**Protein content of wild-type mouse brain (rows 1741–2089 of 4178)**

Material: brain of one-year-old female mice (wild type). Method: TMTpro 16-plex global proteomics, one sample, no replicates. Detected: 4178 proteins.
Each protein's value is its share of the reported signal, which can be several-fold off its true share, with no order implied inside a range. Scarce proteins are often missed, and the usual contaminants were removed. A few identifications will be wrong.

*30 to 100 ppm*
Aacs
Abhd12
Acad11
Ace
Acp6
Acsf3
Acsl4
Acsm3
Adam10
Agap3
Aimp1
Aimp2
Ak4
Aldh18a1
Ankrd17
Ap3m1
Apex1
Apob
Apool
Araf
Arf4
Arf6
Arhgef7
Arl1
Arl8a
Aspa
Atg3
Atg4b
Atxn2l
Bag3
Bag6
Bsdc1
Bub3
Camk1
Camk1d
Caskin1
Ccar2
Cd2ap
Cd82
Cdh1
Cfh
Chchd6
Chgb
Chmp2a
Chmp4b
Chp1
Ciapin1
Cisd2
Cmbl
Cnbp
Coasy
Col14a1
Cops7a
Cops8
Coro2a
Cpne5
Csnk1d
Csnk2b
Cstb
Ctsz
Cyb5r1
Cygb
Cyp2b10
Dag1
Dap3
Ddc
Ddi2
Ddrgk1
Ddx19a
Dek
Dglucy
Dguok
Dkc1
Dnajc3
Dnajc8
Drg2
Dynlrb1
Efr3b
Eif3h
Eif4e
Eif6
Emb
Endod1
Enpep
Epm2aip1
Eppk1
Eps15
Erc1
Erc2
Ermn
Evl
Faim2
Fam136a
Fam177a1
Fam98b
Fbxo41
Fgf12
Flad1
Flii
Fn3krp
Fubp1
G3bp1
G3bp2
Gale
Galk1
Gdap1l1
Gdpd1
Gfpt1
Glrx
Glrx5
Gmds
Gmpr
Gng13
Golga2
Gpcpd1
Gpt
Gpt2
Gria3
Grk2
Gsk3a
Gstt1
H1-0
H6pd
Hacd3
Hdac2
Hectd1
Hint2
Hint3
Hmgn2
Hmox2
Hnrnpul1
Hook3
Hsbp1
Hsd17b11
Iars1
Igbp1
Ighg1
Impact
Impdh2
Ipo9
Isoc1
Itch
Itga6
Itgav
Itgb2
Itgb3
Itih1
Itpka
Itsn1
Kcna2
Kctd16
Klc2
Kras
L2hgdh
Lamp1
Lamtor3
Lancl1
Lgi3
Lgmn
Lman1
Lmbrd2
Lrrc47
Lsm7
Ltf
Luc7l2
Man2b1
Manf
Map2k6
Map7d2
Mapk3
Mapk8ip3
Mbnl1
Mboat7
Me2
Mecr
Mesd
Metap2
Mettl26
Mff
Mfn2
Mgll
Mia3
Mien1
Mlst8
Mob4
Mogs
Mras
Msi2
Mtap
Mtx2
Mvd
Mybbp1a
Mylk2
Nck2
Ndrg4
Ndufaf2
Nedd8
Nf1
Ngef
Nit1
Npl
Nptx1
Nptxr
Nrxn1
Nrxn3
Nt5c
Nucb1
Ociad1
Oga
Ostf1
Oxsr1
Paip1
Pakap
Parva
Pcbd1
Pcp2
Pdk1
Pdk3
Pdlim1
Pex19
Pfas
Pfdn2
Pfdn5
Pgm5
Phactr1
Pip4p1
Pitpnc1
Pkp4
Plbd2
Plcb3
Plcd1
Plxna4
Plxnb2
Ppfia3
Ppih
Ppm1h
Ppp1r12c
Ppp1r14a
Ppp1r21
Ppp6c
Prelp
Prkaa2
Prkcd
Prpf19
Psmd8
Psme3
Ptcd3
Ptgr3
Ptprs
Q8C3W1, Uncharacterized protein C1orf198 homolog
Rab11fip5
Rab12
Rab3gap1
Rab3gap2
Rab8a
Rab8b
Rap1a
Rap2a
Rbm14
Rbm25
Rbm39
Rbm8a
Rexo2
Ric8a
Rnmt
Rogdi
Rpl13a
Rpl15
Rpl23
Rpl35a
Rpl37
Rpl7
Rps14
Rps26
Rps5
Rras
Sars2
Sbds
Scly
Sec61a1
Sec62
Setd3
Slc16a1
Slc25a10
Slc25a46
Slc30a3
Slc38a3
Slc9a1
Slk
Sltm
Smap
Snrpa
Snrpc
Snrpd2
Snrpe
Sorbs3
Spcs2
Spg7
Srm
Srp54
Srpra
Srprb
Srsf6
Ssr3
Ssrp1
Stam
Stim1
Stx7
Stxbp5
Sugct
Suox
Supt5h
Susd2
Synpr
Tbc1d17
Tbc1d24
Tbcd
Tcea1
Thnsl2
Tial1
Tm9sf2
Tmem30a
Tmem33
Tmem35a
Tmx2
Tnks1bp1
Tns3
Tom1
Tomm40
Trim2
Tsnax
Ttc38
Ttc7b
Tubb1
U2surp
Uap1l1
Ube2d3
Ube2k
Ube3a
Ubxn6
Usp24
Usp4
Usp47
Vac14
Vwf
Wdfy3
Wdr44
Xpo7
Ykt6